## RGD1305045, D3ZQL1_RAT Protein RGD1305045, Rattus norvegicus [D3ZQL1]

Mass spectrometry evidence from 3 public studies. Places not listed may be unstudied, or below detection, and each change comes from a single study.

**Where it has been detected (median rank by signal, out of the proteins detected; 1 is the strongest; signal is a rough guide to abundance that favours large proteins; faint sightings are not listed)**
  cardiomyocytes [#2400 of 5500 (1 study)]
  neurointermediate lobe of pituitary [#3500 of 7800 (1 study)]

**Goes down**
  thapsigargin 200 nM (16 h) vs untreated [rat INS-1E insulinoma cells]: 1.4-fold (n=2)